== ybgC (Acyl-CoA thioesterase YbgC), Helicobacter pylori [Q9ZLX8] ==

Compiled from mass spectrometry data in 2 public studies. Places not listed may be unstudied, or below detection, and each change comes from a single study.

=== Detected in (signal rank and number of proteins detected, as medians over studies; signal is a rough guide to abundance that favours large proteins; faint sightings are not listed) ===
• cultured cells; #840 of 1900 (2 studies, 640 to 1000)

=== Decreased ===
• shaving supernatant of live Helicobacter pylori strain J99 cells | trypsin shaving vs no trypsin, 10 min, unfixed cells | 7.8-fold (n=4)
• shaving supernatant of live Helicobacter pylori strain J99 cells | trypsin shaving vs no trypsin, 30 min, PFA-fixed cells | 1.9-fold (n=4)